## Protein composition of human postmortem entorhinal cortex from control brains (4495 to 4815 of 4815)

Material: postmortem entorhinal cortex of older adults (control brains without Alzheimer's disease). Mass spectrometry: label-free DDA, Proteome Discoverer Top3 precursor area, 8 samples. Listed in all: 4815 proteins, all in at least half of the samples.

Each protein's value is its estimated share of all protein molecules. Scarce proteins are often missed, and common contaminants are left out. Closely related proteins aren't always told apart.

| rank | gene | description | abundance (ppm) |
| --- | --- | --- | --- |
| 4495 | KLC1 | Kinesin light chain 1 | 2.5 |
| 4496 | UNG | Uracil-DNA glycosylase | 2.5 |
| 4497 | TTC19 | Tetratricopeptide repeat protein 19, mitochondrial | 2.5 |
| 4498 | PDLIM2 | PDZ and LIM domain protein 2 | 2.5 |
| 4499 | PDLIM1 | PDZ and LIM domain protein 1 | 2.5 |
| 4500 | TMEM208 | Transmembrane protein 208 | 2.4 |
| 4501 | DYNC1I2 | Cytoplasmic dynein 1 intermediate chain 2 | 2.4 |
| 4502 | OPRD1 | Delta-type opioid receptor | 2.4 |
| 4503 | PEX16 | Peroxisomal membrane protein PEX16 | 2.4 |
| 4504 | SEPSECS | O-phosphoseryl-tRNA(Sec) selenium transferase | 2.4 |
| 4505 | VASN | Vasorin | 2.4 |
| 4506 | ITGA3 | Integrin alpha-3 | 2.4 |
| 4507 | STAG2 | Cohesin subunit SA-2 | 2.4 |
| 4508 | STX2 | Syntaxin-2 | 2.4 |
| 4509 | DNAJB14 | DnaJ homolog subfamily B member 14 | 2.4 |
| 4510 | CPEB4 | Cytoplasmic polyadenylation element-binding protein 4 | 2.4 |
| 4511 | CD109 | CD109 antigen | 2.4 |
| 4512 | KCNAB1 | Voltage-gated potassium channel subunit beta-1 | 2.4 |
| 4513 | SPOCK2 | Testican-2 | 2.4 |
| 4514 | TMCC1 | Transmembrane and coiled-coil domains protein 1 | 2.4 |
| 4515 | MTA2 | Metastasis-associated protein MTA2 | 2.4 |
| 4516 | BARGIN | Bargin | 2.4 |
| 4517 | HSPA12B | Heat shock 70 kDa protein 12B | 2.4 |
| 4518 | MPP3 | MAGUK p55 subfamily member 3 | 2.3 |
| 4519 | DSTYK | Dual serine/threonine and tyrosine protein kinase | 2.3 |
| 4520 | DAP3 | Small ribosomal subunit protein mS29 | 2.3 |
| 4521 | LONRF2 | LON peptidase N-terminal domain and RING finger protein 2 | 2.3 |
| 4522 | PODXL2 | Podocalyxin-like protein 2 | 2.3 |
| 4523 | IDE | Insulin-degrading enzyme | 2.3 |
| 4524 | PNMA2 | Paraneoplastic antigen Ma2 | 2.3 |
| 4525 | SMAD9 | Mothers against decapentaplegic homolog 9 | 2.3 |
| 4526 | OSBPL6 | Oxysterol-binding protein-related protein 6 | 2.3 |
| 4527 | TJP2 | Tight junction protein 2 | 2.3 |
| 4528 | VANGL2 | Vang-like protein 2 | 2.3 |
| 4529 | TUBG2 | Tubulin gamma-2 chain | 2.3 |
| 4530 | CDH6 | Cadherin-6 | 2.3 |
| 4531 | FGD4 | FYVE, RhoGEF and PH domain-containing protein 4 | 2.3 |
| 4532 | ENTPD1 | Ectonucleoside triphosphate diphosphohydrolase 1 | 2.3 |
| 4533 | CDC34 | Ubiquitin-conjugating enzyme E2 R1 | 2.3 |
| 4534 | NXN | Nucleoredoxin | 2.3 |
| 4535 | GRK3 | G protein-coupled receptor kinase 3 | 2.2 |
| 4536 | PLEKHM2 | Pleckstrin homology domain-containing family M member 2 | 2.2 |
| 4537 | BBS2 | BBSome complex member BBS2 | 2.2 |
| 4538 | INPP4B | Inositol polyphosphate 4-phosphatase type II | 2.2 |
| 4539 | GGACT | Gamma-glutamylaminecyclotransferase | 2.2 |
| 4540 | EPS8 | Epidermal growth factor receptor kinase substrate 8 | 2.2 |
| 4541 | LAMC3 | Laminin subunit gamma-3 | 2.2 |
| 4542 | FAM221A | Protein FAM221A | 2.2 |
| 4543 | GOLGA2 | Golgin subfamily A member 2 | 2.2 |
| 4544 | MTSS1 | Protein MTSS 1 | 2.2 |
| 4545 | CNN3 | Calponin-3 | 2.2 |
| 4546 | NUB1 | NEDD8 ultimate buster 1 | 2.2 |
| 4547 | C1orf43 | Protein C1orf43 | 2.1 |
| 4548 | COG4 | Conserved oligomeric Golgi complex subunit 4 | 2.1 |
| 4549 | MAN2A2 | Alpha-mannosidase 2x | 2.1 |
| 4550 | MFAP1 | Microfibrillar-associated protein 1 | 2.1 |
| 4551 | NEO1 | Neogenin | 2.1 |
| 4552 | PRELP | Prolargin | 2.1 |
| 4553 | FBXW9 | F-box/WD repeat-containing protein 9 | 2.1 |
| 4554 | METTL13 | eEF1A lysine and N-terminal methyltransferase | 2.1 |
| 4555 | KCNC3 | Voltage-gated potassium channel KCNC3 | 2.1 |
| 4556 | C6orf47 | Uncharacterized protein C6orf47 | 2.1 |
| 4557 | SEPHS2 | Selenide, water dikinase 2 | 2.1 |
| 4558 | AZU1 | Azurocidin | 2.1 |
| 4559 | ARHGEF17 | Rho guanine nucleotide exchange factor 17 | 2.1 |
| 4560 | NUDT10 | Diphosphoinositol polyphosphate phosphohydrolase 3-alpha | 2.1 |
| 4561 | RPS6KB1 | Ribosomal protein S6 kinase beta-1 | 2 |
| 4562 | ART3 | Ecto-ADP-ribosyltransferase 3 | 2 |
| 4563 | SLC4A8 | Electroneutral sodium bicarbonate exchanger 1 | 2 |
| 4564 | LSG1 | Large subunit GTPase 1 homolog | 2 |
| 4565 | PRKAG2 | 5'-AMP-activated protein kinase subunit gamma-2 | 2 |
| 4566 | DAPK3 | Death-associated protein kinase 3 | 2 |
| 4567 | MAN2B1 | Lysosomal alpha-mannosidase | 2 |
| 4568 | UNC5A | Netrin receptor UNC5A | 2 |
| 4569 | MRPL45 | Large ribosomal subunit protein mL45 | 2 |
| 4570 | PAK4 | Serine/threonine-protein kinase PAK 4 | 2 |
| 4571 | LGALS9 | Galectin-9 | 2 |
| 4572 | KIF2A | Kinesin-like protein KIF2A | 2 |
| 4573 | PLOD3 | Multifunctional procollagen lysine hydroxylase and glycosyltransferase LH3 | 2 |
| 4574 | NUCB2 | Nucleobindin-2 | 2 |
| 4575 | EMILIN1 | EMILIN-1 | 2 |
| 4576 | FCHO1 | F-BAR domain only protein 1 | 1.9 |
| 4577 | ATP11A | Phospholipid-transporting ATPase IH | 1.9 |
| 4578 | SSH2 | Protein phosphatase Slingshot homolog 2 | 1.9 |
| 4579 | DRG1 | Developmentally-regulated GTP-binding protein 1 | 1.9 |
| 4580 | EIF1AY | Eukaryotic translation initiation factor 1A, Y-chromosomal | 1.9 |
| 4581 | MRPS5 | Small ribosomal subunit protein uS5m | 1.9 |
| 4582 | TRPM3 | Transient receptor potential cation channel subfamily M member 3 | 1.9 |
| 4583 | IFIT3 | Interferon-induced protein with tetratricopeptide repeats 3 | 1.9 |
| 4584 | ZNF598 | E3 ubiquitin-protein ligase ZNF598 | 1.9 |
| 4585 | TMEM175 | Endosomal/lysosomal proton channel TMEM175 | 1.9 |
| 4586 | NGB | Neuroglobin | 1.9 |
| 4587 | PPP1R16A | Protein phosphatase 1 regulatory subunit 16A | 1.9 |
| 4588 | HEATR5B | HEAT repeat-containing protein 5B | 1.9 |
| 4589 | GATAD2B | Transcriptional repressor p66-beta | 1.9 |
| 4590 | NSG2 | Neuronal vesicle trafficking-associated protein 2 | 1.9 |
| 4591 | NADSYN1 | Glutamine-dependent NAD(+) synthetase | 1.9 |
| 4592 | MRE11 | Double-strand break repair protein MRE11 | 1.9 |
| 4593 | CPTP | Ceramide-1-phosphate transfer protein | 1.9 |
| 4594 | IRF3 | Interferon regulatory factor 3 | 1.8 |
| 4595 | GRK5 | G protein-coupled receptor kinase 5 | 1.8 |
| 4596 | SLC5A3 | Sodium/myo-inositol cotransporter | 1.8 |
| 4597 | DHX29 | ATP-dependent RNA helicase DHX29 | 1.8 |
| 4598 | WDR5 | WD repeat-containing protein 5 | 1.8 |
| 4599 | PPIL4 | Peptidyl-prolyl cis-trans isomerase-like 4 | 1.8 |
| 4600 | FERMT3 | Fermitin family homolog 3 | 1.8 |
| 4601 | GSTM5 | Glutathione S-transferase Mu 5 | 1.8 |
| 4602 | MAPKAPK2 | MAP kinase-activated protein kinase 2 | 1.8 |
| 4603 | SCGN | Secretagogin | 1.8 |
| 4604 | LAMA4 | Laminin subunit alpha-4 | 1.8 |
| 4605 | SMG9 | Nonsense-mediated mRNA decay factor SMG9 | 1.8 |
| 4606 | MYRIP | Rab effector MyRIP | 1.8 |
| 4607 | KCNA3 | Potassium voltage-gated channel subfamily A member 3 | 1.8 |
| 4608 | RBM3 | RNA-binding protein 3 | 1.8 |
| 4609 | MFSD10 | Major facilitator superfamily domain-containing protein 10 | 1.8 |
| 4610 | PNMA8A | Paraneoplastic antigen-like protein 8A | 1.8 |
| 4611 | NOPCHAP1 | NOP protein chaperone 1 | 1.8 |
| 4612 | NAAA | N-acylethanolamine-hydrolyzing acid amidase | 1.8 |
| 4613 | LRRTM3 | Leucine-rich repeat transmembrane neuronal protein 3 | 1.8 |
| 4614 | FRZB | Secreted frizzled-related protein 3 | 1.8 |
| 4615 | RSL1D1 | Ribosomal L1 domain-containing protein 1 | 1.8 |
| 4616 | ICOSLG | ICOS ligand | 1.7 |
| 4617 | CELF4 | CUGBP Elav-like family member 4 | 1.7 |
| 4618 | TNXB | Tenascin-X | 1.7 |
| 4619 | BLOC1S5 | Biogenesis of lysosome-related organelles complex 1 subunit 5 | 1.7 |
| 4620 | UBE2E2 | Ubiquitin-conjugating enzyme E2 E2 | 1.7 |
| 4621 | PALM3 | Paralemmin-3 | 1.7 |
| 4622 | AZI2 | 5-azacytidine-induced protein 2 | 1.7 |
| 4623 | LINGO2 | Leucine-rich repeat and immunoglobulin-like domain-containing nogo receptor-interacting protein 2 | 1.7 |
| 4624 | SPTLC2 | Serine palmitoyltransferase 2 | 1.7 |
| 4625 | SLCO3A1 | Solute carrier organic anion transporter family member 3A1 | 1.7 |
| 4626 | PES1 | Pescadillo homolog | 1.7 |
| 4627 | MCC | Colorectal mutant cancer protein | 1.7 |
| 4628 | FKBP9 | Peptidyl-prolyl cis-trans isomerase FKBP9 | 1.7 |
| 4629 | HNRNPAB | Heterogeneous nuclear ribonucleoprotein A/B | 1.7 |
| 4630 | MRTFA | Myocardin-related transcription factor A | 1.7 |
| 4631 | PELP1 | Proline-, glutamic acid- and leucine-rich protein 1 | 1.7 |
| 4632 | GPALPP1 | GPALPP motifs-containing protein 1 | 1.7 |
| 4633 | XPNPEP3 | Xaa-Pro aminopeptidase 3 | 1.7 |
| 4634 | RAP2C | Ras-related protein Rap-2c | 1.7 |
| 4635 | CCNYL1 | Cyclin-Y-like protein 1 | 1.7 |
| 4636 | DDX39A | ATP-dependent RNA helicase DDX39A | 1.7 |
| 4637 | PLA2G4C | Cytosolic phospholipase A2 gamma | 1.7 |
| 4638 | DUSP26 | Dual specificity protein phosphatase 26 | 1.7 |
| 4639 | TPBG | Trophoblast glycoprotein | 1.7 |
| 4640 | DGKG | Diacylglycerol kinase gamma | 1.7 |
| 4641 | WDFY2 | WD repeat and FYVE domain-containing protein 2 | 1.6 |
| 4642 | CPVL | Probable serine carboxypeptidase CPVL | 1.6 |
| 4643 | SMPD4 | Sphingomyelin phosphodiesterase 4 | 1.6 |
| 4644 | GNB1L | Guanine nucleotide-binding protein subunit beta-like protein 1 | 1.6 |
| 4645 | GJB1 | Gap junction beta-1 protein | 1.6 |
| 4646 | PTPRG | Receptor-type tyrosine-protein phosphatase gamma | 1.6 |
| 4647 | ARHGAP17 | Rho GTPase-activating protein 17 | 1.6 |
| 4648 | SLAIN1 | SLAIN motif-containing protein 1 | 1.6 |
| 4649 | RBM5 | RNA-binding protein 5 | 1.6 |
| 4650 | CSMD2 | CUB and sushi domain-containing protein 2 | 1.6 |
| 4651 | GMPR | GMP reductase 1 | 1.6 |
| 4652 | VWA7 | von Willebrand factor A domain-containing protein 7 | 1.6 |
| 4653 | BTD | Biotinidase | 1.6 |
| 4654 | CDR2L | Cerebellar degeneration-related protein 2-like | 1.6 |
| 4655 | RPS6KA1 | Ribosomal protein S6 kinase alpha-1 | 1.6 |
| 4656 | FYTTD1 | UAP56-interacting factor | 1.5 |
| 4657 | XRCC1 | DNA repair protein XRCC1 | 1.5 |
| 4658 | KIF3C | Kinesin-like protein KIF3C | 1.5 |
| 4659 | MCTP1 | Multiple C2 and transmembrane domain-containing protein 1 | 1.5 |
| 4660 | CA5B | Carbonic anhydrase 5B, mitochondrial | 1.5 |
| 4661 | CTCF | Transcriptional repressor CTCF | 1.5 |
| 4662 | FBXO6 | F-box only protein 6 | 1.5 |
| 4663 | KANK1 | KN motif and ankyrin repeat domain-containing protein 1 | 1.5 |
| 4664 | SERPINF2 | Alpha-2-antiplasmin | 1.5 |
| 4665 | CNNM3 | Metal transporter CNNM3 | 1.5 |
| 4666 | ZDHHC9 | Palmitoyltransferase ZDHHC9 | 1.5 |
| 4667 | RGS20 | Regulator of G-protein signaling 20 | 1.5 |
| 4668 | DTNB | Dystrobrevin beta | 1.5 |
| 4669 | SASH1 | SAM and SH3 domain-containing protein 1 | 1.5 |
| 4670 | HLA-A | HLA class I histocompatibility antigen, A alpha chain | 1.4 |
| 4671 | MELTF | Melanotransferrin | 1.4 |
| 4672 | LDHB | L-lactate dehydrogenase B chain | 1.4 |
| 4673 | MTR | Methionine synthase | 1.4 |
| 4674 | TCEAL4 | Transcription elongation factor A protein-like 4 | 1.4 |
| 4675 | PEMT | Phosphatidylethanolamine N-methyltransferase | 1.4 |
| 4676 | ANKLE2 | Ankyrin repeat and LEM domain-containing protein 2 | 1.4 |
| 4677 | TNS2 | Tensin-2 | 1.4 |
| 4678 | NFIA | Nuclear factor 1 A-type | 1.4 |
| 4679 | MOG | Myelin-oligodendrocyte glycoprotein | 1.4 |
| 4680 | NUDT19 | Acyl-coenzyme A diphosphatase NUDT19 | 1.4 |
| 4681 | RGS10 | Regulator of G-protein signaling 10 | 1.4 |
| 4682 | DAPK1 | Death-associated protein kinase 1 | 1.4 |
| 4683 | SYTL5 | Synaptotagmin-like protein 5 | 1.4 |
| 4684 | CHCHD1 | Small ribosomal subunit protein mS37 | 1.3 |
| 4685 | MEF2D | Myocyte-specific enhancer factor 2D | 1.3 |
| 4686 | PPP1R3E | Protein phosphatase 1 regulatory subunit 3E | 1.3 |
| 4687 | GOLIM4 | Golgi integral membrane protein 4 | 1.3 |
| 4688 | CNPY3 | Protein canopy homolog 3 | 1.3 |
| 4689 | POGLUT1 | Protein O-glucosyltransferase 1 | 1.3 |
| 4690 | XPR1 | Solute carrier family 53 member 1 | 1.3 |
| 4691 | CGNL1 | Cingulin-like protein 1 | 1.3 |
| 4692 | PKP2 | Plakophilin-2 | 1.3 |
| 4693 | TSPAN18 | Tetraspanin-18 | 1.3 |
| 4694 | UQCC4 | Ubiquinol-cytochrome c reductase complex assembly factor 4 | 1.3 |
| 4695 | COBL | Protein cordon-bleu | 1.3 |
| 4696 | PIK3R2 | Phosphatidylinositol 3-kinase regulatory subunit beta | 1.3 |
| 4697 | H3C1 | Histone H3.1 | 1.3 |
| 4698 | ENC1 | Ectoderm-neural cortex protein 1 | 1.3 |
| 4699 | LRRC8D | Volume-regulated anion channel subunit LRRC8D | 1.3 |
| 4700 | SRPK1 | SRSF protein kinase 1 | 1.3 |
| 4701 | UBL5 | Ubiquitin-like protein 5 | 1.3 |
| 4702 | CREB1 | Cyclic AMP-responsive element-binding protein 1 | 1.3 |
| 4703 | IGHA2 | Immunoglobulin heavy constant alpha 2 | 1.3 |
| 4704 | ATG2A | Autophagy-related protein 2 homolog A | 1.3 |
| 4705 | MAP2K3 | Dual specificity mitogen-activated protein kinase kinase 3 | 1.2 |
| 4706 | OPRM1 | Mu-type opioid receptor | 1.2 |
| 4707 | SDHAF2 | Succinate dehydrogenase assembly factor 2, mitochondrial | 1.2 |
| 4708 | FBLN2 | Fibulin-2 | 1.2 |
| 4709 | EBNA1BP2 | Probable rRNA-processing protein EBP2 | 1.2 |
| 4710 | BAZ1B | Tyrosine-protein kinase BAZ1B | 1.2 |
| 4711 | MRPS2 | Small ribosomal subunit protein uS2m | 1.2 |
| 4712 | RNF31 | E3 ubiquitin-protein ligase RNF31 | 1.2 |
| 4713 | RPS4Y1 | Small ribosomal subunit protein eS4, Y isoform 1 | 1.2 |
| 4714 | PHC2 | Polyhomeotic-like protein 2 | 1.2 |
| 4715 | ZDHHC14 | Palmitoyltransferase ZDHHC14 | 1.2 |
| 4716 | PYCARD | Apoptosis-associated speck-like protein containing a CARD | 1.2 |
| 4717 | ARIH2 | E3 ubiquitin-protein ligase ARIH2 | 1.2 |
| 4718 | INPPL1 | Phosphatidylinositol 3,4,5-trisphosphate 5-phosphatase 2 | 1.1 |
| 4719 | STRIP2 | Striatin-interacting protein 2 | 1.1 |
| 4720 | RALYL | RNA-binding Raly-like protein | 1.1 |
| 4721 | RAB39A | Ras-related protein Rab-39A | 1.1 |
| 4722 | CASKIN2 | Caskin-2 | 1.1 |
| 4723 | PIP5KL1 | Phosphatidylinositol 4-phosphate 5-kinase-like protein 1 | 1.1 |
| 4724 | GIGYF1 | GRB10-interacting GYF protein 1 | 1.1 |
| 4725 | IFT140 | Intraflagellar transport protein 140 homolog | 1.1 |
| 4726 | PI16 | Peptidase inhibitor 16 | 1.1 |
| 4727 | LGMN | Legumain | 1.1 |
| 4728 | IFIT2 | Interferon-induced protein with tetratricopeptide repeats 2 | 1.1 |
| 4729 | PHYKPL | 5-phosphohydroxy-L-lysine phospho-lyase | 1.1 |
| 4730 | MOCS3 | Adenylyltransferase and sulfurtransferase MOCS3 | 1.1 |
| 4731 | SLC12A6 | Solute carrier family 12 member 6 | 1.1 |
| 4732 | TMEM178A | Transmembrane protein 178A | 1 |
| 4733 | YTHDF1 | YTH domain-containing family protein 1 | 1 |
| 4734 | TTL | Tubulin--tyrosine ligase | 0.99 |
| 4735 | SFN | 14-3-3 protein sigma | 0.99 |
| 4736 | WASH6P | WAS protein family homolog 6 | 0.98 |
| 4737 | GDAP2 | Ganglioside-induced differentiation-associated protein 2 | 0.96 |
| 4738 | GABARAP | Gamma-aminobutyric acid receptor-associated protein | 0.96 |
| 4739 | LAMB1 | Laminin subunit beta-1 | 0.93 |
| 4740 | TREX1 | Three-prime repair exonuclease 1 | 0.93 |
| 4741 | HRG | Histidine-rich glycoprotein | 0.93 |
| 4742 | ITGA2 | Integrin alpha-2 | 0.92 |
| 4743 | BICD2 | Protein bicaudal D homolog 2 | 0.91 |
| 4744 | NOTCH1 | Neurogenic locus notch homolog protein 1 | 0.91 |
| 4745 | MYH8 | Myosin-8 | 0.9 |
| 4746 | ITIH3 | Inter-alpha-trypsin inhibitor heavy chain H3 | 0.9 |
| 4747 | PLXNB3 | Plexin-B3 | 0.9 |
| 4748 | RAC2 | Ras-related C3 botulinum toxin substrate 2 | 0.88 |
| 4749 | HDAC1 | Histone deacetylase 1 | 0.88 |
| 4750 | YTHDF3 | YTH domain-containing family protein 3 | 0.87 |
| 4751 | RASA4B | Ras GTPase-activating protein 4B | 0.85 |
| 4752 | KANK3 | KN motif and ankyrin repeat domain-containing protein 3 | 0.85 |
| 4753 | PDE4DIP | Myomegalin | 0.84 |
| 4754 | C7 | Complement component C7 | 0.82 |
| 4755 | ADAM17 | Disintegrin and metalloproteinase domain-containing protein 17 | 0.81 |
| 4756 | PLIN4 | Perilipin-4 | 0.81 |
| 4757 | GPR150 | Probable G-protein coupled receptor 150 | 0.81 |
| 4758 | TPH2 | Tryptophan 5-hydroxylase 2 | 0.8 |
| 4759 | OSBPL11 | Oxysterol-binding protein-related protein 11 | 0.8 |
| 4760 | MYOF | Myoferlin | 0.78 |
| 4761 | TRIM33 | E3 ubiquitin-protein ligase TRIM33 | 0.78 |
| 4762 | MOB3B | MOB kinase activator 3B | 0.77 |
| 4763 | SMARCB1 | SWI/SNF-related matrix-associated actin-dependent regulator of chromatin subfamily B member 1 | 0.75 |
| 4764 | RNF20 | E3 ubiquitin-protein ligase BRE1A | 0.74 |
| 4765 | ANK1 | Ankyrin-1 | 0.73 |
| 4766 | MPG | DNA-3-methyladenine glycosylase | 0.72 |
| 4767 | PLEKHG3 | Pleckstrin homology domain-containing family G member 3 | 0.72 |
| 4768 | COL14A1 | Collagen alpha-1(XIV) chain | 0.7 |
| 4769 | H6PD | GDH/6PGL endoplasmic bifunctional protein | 0.69 |
| 4770 | IVNS1ABP | Influenza virus NS1A-binding protein | 0.69 |
| 4771 | GLUD2 | Glutamate dehydrogenase 2, mitochondrial | 0.68 |
| 4772 | GRAMD1A | Protein Aster-A | 0.68 |
| 4773 | PPP2R1B | Serine/threonine-protein phosphatase 2A 65 kDa regulatory subunit A beta isoform | 0.67 |
| 4774 | CGREF1 | Cell growth regulator with EF hand domain protein 1 | 0.67 |
| 4775 | STRBP | Spermatid perinuclear RNA-binding protein | 0.66 |
| 4776 | TGFA | Protransforming growth factor alpha | 0.66 |
| 4777 | PAQR4 | Progestin and adipoQ receptor family member 4 | 0.66 |
| 4778 | ZC3H7A | Zinc finger CCCH domain-containing protein 7A | 0.66 |
| 4779 | DUSP15 | Dual specificity protein phosphatase 15 | 0.64 |
| 4780 | RPIA | Ribose-5-phosphate isomerase | 0.61 |
| 4781 | ECM1 | Extracellular matrix protein 1 | 0.6 |
| 4782 | MICALL1 | MICAL-like protein 1 | 0.59 |
| 4783 | SMURF1 | E3 ubiquitin-protein ligase SMURF1 | 0.57 |
| 4784 | FMR1 | Fragile X messenger ribonucleoprotein 1 | 0.56 |
| 4785 | IKBKB | Inhibitor of nuclear factor kappa-B kinase subunit beta | 0.56 |
| 4786 | MID1IP1 | Mid1-interacting protein 1 | 0.56 |
| 4787 | EFS | Embryonal Fyn-associated substrate | 0.55 |
| 4788 | ITGAX | Integrin alpha-X | 0.54 |
| 4789 | FAM124A | Protein FAM124A | 0.54 |
| 4790 | WNK3 | Serine/threonine-protein kinase WNK3 | 0.53 |
| 4791 | LAIR1 | Leukocyte-associated immunoglobulin-like receptor 1 | 0.53 |
| 4792 | REEP3 | Receptor expression-enhancing protein 3 | 0.51 |
| 4793 | NLGN1 | Neuroligin-1 | 0.51 |
| 4794 | TMC7 | Transmembrane channel-like protein 7 | 0.5 |
| 4795 | EMP2 | Epithelial membrane protein 2 | 0.49 |
| 4796 | TMEM278 | Transmembrane protein 278 | 0.49 |
| 4797 | KCNJ4 | Inward rectifier potassium channel 4 | 0.49 |
| 4798 | HOMER3 | Homer protein homolog 3 | 0.48 |
| 4799 | HLA-E | HLA class I histocompatibility antigen, alpha chain E | 0.47 |
| 4800 | LRRC1 | Leucine-rich repeat-containing protein 1 | 0.47 |
| 4801 | TRADD | Tumor necrosis factor receptor type 1-associated DEATH domain protein | 0.43 |
| 4802 | SYTL4 | Synaptotagmin-like protein 4 | 0.41 |
| 4803 | FMOD | Fibromodulin | 0.38 |
| 4804 | ADGRL2 | Adhesion G protein-coupled receptor L2 | 0.38 |
| 4805 | LLGL2 | LLGL scribble cell polarity complex component 2 | 0.36 |
| 4806 | PFKFB3 | 6-phosphofructo-2-kinase/fructose-2,6-bisphosphatase 3 | 0.35 |
| 4807 | TMOD3 | Tropomodulin-3 | 0.29 |
| 4808 | SPECC1L | Cytospin-A | 0.26 |
| 4809 | OTUD7A | OTU domain-containing protein 7A | 0.25 |
| 4810 | MYO9B | Unconventional myosin-IXb | 0.25 |
| 4811 | CRYGS | Gamma-crystallin S | 0.22 |
| 4812 | BTF3 | Transcription factor BTF3 | 0.18 |
| 4813 | ANKHD1 | Ankyrin repeat and KH domain-containing protein 1 | 0.16 |
| 4814 | EPX | Eosinophil peroxidase | 0.12 |
| 4815 | KCTD10 | BTB/POZ domain-containing adapter for CUL3-mediated RhoA degradation protein 3 | 0.08 |